## Pseudomonas putida mqo2 Probable malate:quinone oxidoreductase 2

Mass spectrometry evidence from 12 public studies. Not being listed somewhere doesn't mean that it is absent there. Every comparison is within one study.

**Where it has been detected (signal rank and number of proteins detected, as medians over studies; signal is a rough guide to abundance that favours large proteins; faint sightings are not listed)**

- cultured cells | #520 of 2100 (12 studies, middle half 420 to 640)

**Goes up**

- L-malate added to D-alanine vs D-alanine alone, in engineered Pseudomonas putida KT2440 strain grown in M9 minimal medium: 2.5× (n=3)
- isoprenol vs no isoprenol, in Pseudomonas putida KT2440 strain HGL0638 cultured in M9 glucose medium: 2.6× (n=3)
- isoprenol vs no isoprenol, in Pseudomonas putida KT2440 strain HGL0640 cultured in M9 glucose medium: 3.4× (n=3)
- CRISPRi of PP_0812, PP_0815 vs control strain, in Pseudomonas putida KT2440 isoprenol-producing CRISPRi strains: 2.3× (n=3)
- CRISPRi of PP_0813, PP_0815, PP_1317 vs control strain, in Pseudomonas putida KT2440 isoprenol-producing CRISPRi strains: 1.7× (n=3)
- CRISPRi PP_0368+PP_0437 vs control strain, in Pseudomonas putida KT2440 CRISPRi strains engineered for isoprenol production: 2× (n=3)
- CRISPRi PP_0368+PP_0751+PP_0812+PP_0815 vs control strain, in Pseudomonas putida KT2440 CRISPRi strains engineered for isoprenol production: 2× (n=3)
- CRISPRi PP_0368+PP_0751+PP_4189 vs control strain, in Pseudomonas putida KT2440 CRISPRi strains engineered for isoprenol production: 1.5× (n=3)
- CRISPRi PP_0368+PP_0812+PP_0813+PP_0815 vs control strain, in Pseudomonas putida KT2440 CRISPRi strains engineered for isoprenol production: 2.1× (n=3); this study has 7 more such comparisons

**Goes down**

- gacA deletion vs parent strain, in engineered Pseudomonas putida KT2440 strain 2162 cells: 11× (n=4)
- acetate vs glucose as carbon source, in Pseudomonas putida KT2440 wild-type strain cultures: 10× (n=3)
- glucose with acetate vs glucose alone, in Pseudomonas putida KT2440 wild-type strain cultures: 1.8× (n=3)
- 24 h vs 8 h in tubes, in Pseudomonas putida KT2440 engineered strain 2595: 1.6× (n=3)
- 48 h vs 8 h in tubes, in Pseudomonas putida KT2440 engineered strain 2595: 3.1× (n=3)
- acetate vs glucose as sole carbon source, in rhamnolipid-producing Pseudomonas putida JAG1 (KT2440 derivative) cells grown in M9 mineral medium: 3.1× (n=5)

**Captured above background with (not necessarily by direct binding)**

- PQQ2 probe vs native PQQ, in Pseudomonas putida KT2440 cells labeled in situ and enriched on streptavidin: 2.5× (n=4)